GADD45GIP1 – GADD45G interacting protein 1 in Chlorocebus sabaeus

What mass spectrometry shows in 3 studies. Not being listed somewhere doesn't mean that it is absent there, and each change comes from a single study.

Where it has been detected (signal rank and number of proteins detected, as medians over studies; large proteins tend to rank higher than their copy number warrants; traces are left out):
Vero E6 cells  #1800 of 5100 (2 studies, 140 to 3400)
Vero E6 cells (Chlorocebus sabaeus with Severe acute respiratory syndrome coronavirus 2)  #1900 of 5200 (2 studies, 470 to 3300)
COS-7 cells  #2900 of 7900 (1 study)